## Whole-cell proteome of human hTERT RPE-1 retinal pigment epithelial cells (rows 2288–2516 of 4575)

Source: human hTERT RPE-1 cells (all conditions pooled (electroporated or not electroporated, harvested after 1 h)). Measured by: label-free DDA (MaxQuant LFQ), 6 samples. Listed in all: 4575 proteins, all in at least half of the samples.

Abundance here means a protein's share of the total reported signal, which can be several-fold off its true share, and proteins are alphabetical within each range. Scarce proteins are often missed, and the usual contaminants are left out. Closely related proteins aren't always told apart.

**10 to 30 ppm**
Gene name	Protein id	Description
AAAS	Q9NRG9	Aladin
AAK1	A0A096LP25	AP2-associated protein kinase 1
AARSD1	Q9BTE6	Alanyl-tRNA editing protein Aarsd1
AASDHPPT	Q9NRN7	L-aminoadipate-semialdehyde dehydrogenase-phosphopantetheinyl transferase
ABCC1	P33527	Multidrug resistance-associated protein 1
ABI1	Q8IZP0	Abl interactor 1
ACOX1	Q15067	Peroxisomal acyl-coenzyme A oxidase 1
ADAM10	O14672	Disintegrin and metalloproteinase domain-containing protein 10
ADD1	P35611	Alpha-adducin
ADD3	Q9UEY8	Gamma-adducin
AGTRAP	Q6RW13	Type-1 angiotensin II receptor-associated protein
ALAD	P13716	Delta-aminolevulinic acid dehydratase
ALG1	Q9BT22	Chitobiosyldiphosphodolichol beta-mannosyltransferase
AP2S1	P53680	AP-2 complex subunit sigma
AP3M1	Q9Y2T2	AP-3 complex subunit mu-1
APOL2	Q9BQE5	Apolipoprotein L2
ARFGAP1	Q8N6T3	ADP-ribosylation factor GTPase-activating protein 1
ARFGAP2	Q8N6H7	ADP-ribosylation factor GTPase-activating protein 2
ARGLU1	Q9NWB6	Arginine and glutamate-rich protein 1
ARHGEF1	Q92888	Rho guanine nucleotide exchange factor 1
ASCC3	Q8N3C0	Activating signal cointegrator 1 complex subunit 3
ATG2B	Q96BY7	Autophagy-related protein 2 homolog B
ATP6V1C1	P21283	V-type proton ATPase subunit C 1
B3GLCT	Q6Y288	Beta-1,3-glucosyltransferase
BACC1	Q8IXM2	BPTF-associated chromatin complex component 1
BET1	O15155	BET1 homolog
BOP1	Q14137	Ribosome biogenesis protein BOP1
C1GALT1	Q9NS00	Glycoprotein-N-acetylgalactosamine 3-beta-galactosyltransferase 1
CARM1	Q86X55	Histone-arginine methyltransferase CARM1
CCDC9B	Q6ZUT6	Coiled-coil domain-containing protein 9B
CCN2	P29279	CCN family member 2
CD276	Q5ZPR3	CD276 antigen
CDK13	Q14004	Cyclin-dependent kinase 13
CDK4	P11802	Cyclin-dependent kinase 4
CEBPZ	Q03701	CCAAT/enhancer-binding protein zeta
CEP43	O95684	Centrosomal protein 43
CHMP4A	Q9BY43	Charged multivesicular body protein 4a
CLPX	O76031	ATP-dependent clpX-like chaperone, mitochondrial
CMAS	Q8NFW8	N-acylneuraminate cytidylyltransferase
CRIP2	P52943	Cysteine-rich protein 2
CSK	P41240	Tyrosine-protein kinase CSK
CTNNAL1	Q9UBT7	Alpha-catulin
CTNNBL1	Q8WYA6	Beta-catenin-like protein 1
CUL4A	Q13619	Cullin-4A
DCAF8	Q5TAQ9	DDB1- and CUL4-associated factor 8
DCK	P27707	Deoxycytidine kinase
DCTN6	O00399	Dynactin subunit 6
DDX23	Q9BUQ8	Probable ATP-dependent RNA helicase DDX23
DHCR24	Q15392	Delta(24)-sterol reductase
DHCR7	Q9UBM7	7-dehydrocholesterol reductase
DHX36	Q9H2U1	ATP-dependent DNA/RNA helicase DHX36
DNMBP	Q6XZF7	Dynamin-binding protein
ELP6	Q0PNE2	Elongator complex protein 6
EMC2	Q15006	ER membrane protein complex subunit 2
EPN1	Q9Y6I3	Epsin-1
EPS15L1	Q9UBC2	Epidermal growth factor receptor substrate 15-like 1
EXOSC3	Q9NQT5	Exosome complex component RRP40
FAF2	Q96CS3	FAS-associated factor 2
FKBP5	Q13451	Peptidyl-prolyl cis-trans isomerase FKBP5
FXR2	P51116	RNA-binding protein FXR2
GEMIN5	Q8TEQ6	Gem-associated protein 5
GHITM	Q9H3K2	Growth hormone-inducible transmembrane protein
GINS4	Q9BRT9	DNA replication complex GINS protein SLD5
GLB1	P16278	Beta-galactosidase
GMPR2	Q9P2T1	GMP reductase 2
GNL3	Q9BVP2	Guanine nucleotide-binding protein-like 3
GOLGA3	Q08378	Golgin subfamily A member 3
GOLIM4	O00461	Golgi integral membrane protein 4
GOLPH3	Q9H4A6	Golgi phosphoprotein 3
GPKOW	Q92917	G-patch domain and KOW motifs-containing protein
GSDME	O60443	Gasdermin-E
HAUS3	Q68CZ6	HAUS augmin-like complex subunit 3
HCCS	P53701	Holocytochrome c-type synthase
HDHD5	Q9BXW7	Haloacid dehalogenase-like hydrolase domain-containing 5
HECTD1	Q9ULT8	E3 ubiquitin-protein ligase HECTD1
HIBCH	Q6NVY1	3-hydroxyisobutyryl-CoA hydrolase, mitochondrial
HNRNPLL	Q8WVV9	Heterogeneous nuclear ribonucleoprotein L-like
HOOK3	Q86VS8	Protein Hook homolog 3
HPS3	Q969F9	BLOC-2 complex member HPS3
HSPA13	P48723	Heat shock 70 kDa protein 13
HTATSF1	O43719	17S U2 SnRNP complex component HTATSF1
IKBKG	Q9Y6K9	NF-kappa-B essential modulator
INTS14	Q96SY0	Integrator complex subunit 14
IRF2BPL	Q9H1B7	Probable E3 ubiquitin-protein ligase IRF2BPL
IST1	P53990	IST1 homolog
ITGA11	Q9UKX5	Integrin alpha-11
KDSR	Q06136	3-ketodihydrosphingosine reductase
KHDRBS3	O75525	KH domain-containing, RNA-binding, signal transduction-associated protein 3
KIF11	P52732	Kinesin-like protein KIF11
KIF2A	O00139	Kinesin-like protein KIF2A
KIF2C	Q99661	Kinesin-like protein KIF2C
KRAS	P01116	GTPase KRas
LAMTOR3	Q9UHA4	Ragulator complex protein LAMTOR3
LIG1	P18858	DNA ligase 1
LIPA	P38571	Lysosomal acid lipase/cholesteryl ester hydrolase
LNPEP	Q9UIQ6	Leucyl-cystinyl aminopeptidase
MAPK14	Q16539	Mitogen-activated protein kinase 14
MCRIP1	C9JLW8	Mapk-regulated corepressor-interacting protein 1
MCU	Q8NE86	Calcium uniporter protein, mitochondrial
ME3	Q16798	NADP-dependent malic enzyme, mitochondrial
MRPL2	Q5T653	Large ribosomal subunit protein uL2m
MRPL27	Q9P0M9	Large ribosomal subunit protein bL27m
MRPL30	Q8TCC3	Large ribosomal subunit protein uL30m
MRPL37	Q9BZE1	Large ribosomal subunit protein mL37
MRPL38	Q96DV4	Large ribosomal subunit protein mL38
MRPL39	Q9NYK5	Large ribosomal subunit protein mL39
MRPL43	Q8N983	Large ribosomal subunit protein mL43
MRPL44	Q9H9J2	Large ribosomal subunit protein mL44
MRPL47	Q9HD33	Large ribosomal subunit protein uL29m
MRPL50	Q8N5N7	Large ribosomal subunit protein mL50
MRPS17	Q9Y2R5	Small ribosomal subunit protein uS17m
MRPS30	Q9NP92	Large ribosomal subunit protein mL65
MTR	Q99707	Methionine synthase
MTX2	O75431	Metaxin-2
NAA20	P61599	N-alpha-acetyltransferase 20
NCSTN	Q92542	Nicastrin
NDUFB6	O95139	NADH dehydrogenase [ubiquinone] 1 beta subcomplex subunit 6
NDUFS7	O75251	NADH dehydrogenase [ubiquinone] iron-sulfur protein 7, mitochondrial
NDUFS8	O00217	NADH dehydrogenase [ubiquinone] iron-sulfur protein 8, mitochondrial
NECTIN2	Q92692	Nectin-2
NEK7	Q8TDX7	Serine/threonine-protein kinase Nek7
NFIC	P08651	Nuclear factor 1 C-type
NFU1	Q9UMS0	NFU1 iron-sulfur cluster scaffold homolog, mitochondrial
NIF3L1	Q9GZT8	NIF3-like protein 1
NOB1	Q9ULX3	RNA-binding protein NOB1
NR2F2/NR2F1	P24468	COUP transcription factor 2
NT5DC2	Q9H857	5'-nucleotidase domain-containing protein 2
NT5DC3	Q86UY8	5'-nucleotidase domain-containing protein 3
NTMT1	Q9BV86	N-terminal Xaa-Pro-Lys N-methyltransferase 1
NUDT12	Q9BQG2	NAD-capped RNA hydrolase NUDT12
NUP35	Q8NFH5	Nucleoporin NUP35
OCC1	Q8TAD7	Overexpressed in colon carcinoma 1 protein
ORC3	Q9UBD5	Origin recognition complex subunit 3
OSBP	P22059	Oxysterol-binding protein 1
OSBPL11	Q9BXB4	Oxysterol-binding protein-related protein 11
OSBPL8	Q9BZF1	Oxysterol-binding protein-related protein 8
PACSIN3	Q9UKS6	Protein kinase C and casein kinase substrate in neurons protein 3
PAF1	Q8N7H5	RNA polymerase II-associated factor 1 homolog
PAPOLA	P51003	Poly(A) polymerase alpha
PCID2	Q5JVF3	PCI domain-containing protein 2
PCYT1A	P49585	Choline-phosphate cytidylyltransferase A
PDZD11	Q5EBL8	PDZ domain-containing protein 11
PEX14	O75381	Peroxisomal membrane protein PEX14
PEX19	P40855	Peroxisomal biogenesis factor 19
PIK3R4	Q99570	Phosphoinositide 3-kinase regulatory subunit 4
PLRG1	O43660	Pleiotropic regulator 1
PMVK	Q15126	Phosphomevalonate kinase
PODXL	O00592	Podocalyxin
POLA2	Q14181	DNA polymerase alpha subunit B
POLR2B	P30876	DNA-directed RNA polymerase II subunit RPB2
POLR2J/POLR2J3/POLR2J2	P52435	DNA-directed RNA polymerase II subunit RPB11-a
PPIG	Q13427	Peptidyl-prolyl cis-trans isomerase G
PPP3CB	P16298	Serine/threonine-protein phosphatase 2B catalytic subunit beta isoform
PPP4C	P60510	Serine/threonine-protein phosphatase 4 catalytic subunit
PPP4R2	Q9NY27	Serine/threonine-protein phosphatase 4 regulatory subunit 2
PPP6C	O00743	Serine/threonine-protein phosphatase 6 catalytic subunit
PSMG3	Q9BT73	Proteasome assembly chaperone 3
PTGES2	Q9H7Z7	Prostaglandin E synthase 2
PTP4A2/PTP4A1	Q12974	Protein tyrosine phosphatase type IVA 2
PTPN23	Q9H3S7	Tyrosine-protein phosphatase non-receptor type 23
PUDP	Q08623	Pseudouridine-5'-phosphatase
PYCR3	Q53H96	Pyrroline-5-carboxylate reductase 3
PYGL	P06737	Glycogen phosphorylase, liver form
PYM1	Q9BRP8	Partner of Y14 and mago
RAB3GAP2	Q9H2M9	Rab3 GTPase-activating protein non-catalytic subunit
RAB5A	P20339	Ras-related protein Rab-5A
RABGAP1	Q9Y3P9	Rab GTPase-activating protein 1
RABGGTA	Q92696	Geranylgeranyl transferase type-2 subunit alpha
RAE1	P78406	mRNA export factor RAE1
RAP1A	P62834	Ras-related protein Rap-1A
RB1	P06400	Retinoblastoma-associated protein
RBBP5	Q15291	Retinoblastoma-binding protein 5
RBBP9	O75884	Serine hydrolase RBBP9
RHOT2	Q8IXI1	Mitochondrial Rho GTPase 2
RIF1	Q5UIP0	Telomere-associated protein RIF1
RMDN1	Q96DB5	Regulator of microtubule dynamics protein 1
RNASEH2A	O75792	Ribonuclease H2 subunit A
RPS6KA3	P51812	Ribosomal protein S6 kinase alpha-3
RPS6KB1/RPS6KB2	P23443	Ribosomal protein S6 kinase beta-1
RWDD1	Q9H446	RWD domain-containing protein 1
SAFB2	Q14151	Scaffold attachment factor B2
SART1	O43290	U4/U6.U5 tri-snRNP-associated protein 1
SCAF4	O95104	SR-related and CTD-associated factor 4
SDCBP	O00560	Syntenin-1
SEL1L	Q9UBV2	Protein sel-1 homolog 1
SFRP1	Q8N474	Secreted frizzled-related protein 1
SLC35B2	Q8TB61	Adenosine 3'-phospho 5'-phosphosulfate transporter 1
SLFN5	Q08AF3	Schlafen family member 5
SMAP1	Q8IYB5	Stromal membrane-associated protein 1
SMARCB1	Q12824	SWI/SNF-related matrix-associated actin-dependent regulator of chromatin subfamily B member 1
SMARCD2	Q92925	SWI/SNF-related matrix-associated actin-dependent regulator of chromatin subfamily D member 2
SMARCE1	Q969G3	SWI/SNF-related matrix-associated actin-dependent regulator of chromatin subfamily E member 1
SMTN	P53814	Smoothelin
SNTB1	Q13884	Beta-1-syntrophin
SNTB2	Q13425	Beta-2-syntrophin
SORBS3	O60504	Vinexin
SORD	Q00796	Sorbitol dehydrogenase
SPCS1	Q9Y6A9	Signal peptidase complex subunit 1
SRRM1	Q8IYB3	Serine/arginine repetitive matrix protein 1
SVIL	O95425	Supervillin
SYMPK	Q92797	Symplekin
TBL1XR1	Q9BZK7	F-box-like/WD repeat-containing protein TBL1XR1
TCOF1	Q13428	Treacle protein
TFB1M	Q8WVM0	Dimethyladenosine transferase 1, mitochondrial
THUMPD1	Q9NXG2	THUMP domain-containing protein 1
TJP2	Q9UDY2	Tight junction protein 2
TM9SF1	O15321	Transmembrane 9 superfamily member 1
TMEM214	Q6NUQ4	Transmembrane protein 214
TMEM33	P57088	Transmembrane protein 33
TP53I3	Q53FA7	Quinone oxidoreductase PIG3
TSC22D4	Q9Y3Q8	TSC22 domain family protein 4
TSFM	P43897	Elongation factor Ts, mitochondrial
TSG101	Q99816	Tumor susceptibility gene 101 protein
TST	Q16762	Thiosulfate sulfurtransferase
TTC9C	Q8N5M4	Tetratricopeptide repeat protein 9C
UACA	Q9BZF9	Uveal autoantigen with coiled-coil domains and ankyrin repeats
UBAP2	Q5T6F2	Ubiquitin-associated protein 2
UBE2C	O00762	Ubiquitin-conjugating enzyme E2 C
UBXN4	Q92575	UBX domain-containing protein 4
UTP15	Q8TED0	U3 small nucleolar RNA-associated protein 15 homolog
VCAN	P13611	Versican core protein
VPS16	Q9H269	Vacuolar protein sorting-associated protein 16 homolog
VPS25	Q9BRG1	Vacuolar protein-sorting-associated protein 25
VTI1B	Q9UEU0	Vesicle transport through interaction with t-SNAREs homolog 1B
WAC	Q9BTA9	WW domain-containing adapter protein with coiled-coil
WDR5	P61964	WD repeat-containing protein 5
ZCCHC8	Q6NZY4	Zinc finger CCHC domain-containing protein 8
ZFR	Q96KR1	Zinc finger RNA-binding protein
ZW10	O43264	Centromere/kinetochore protein zw10 homolog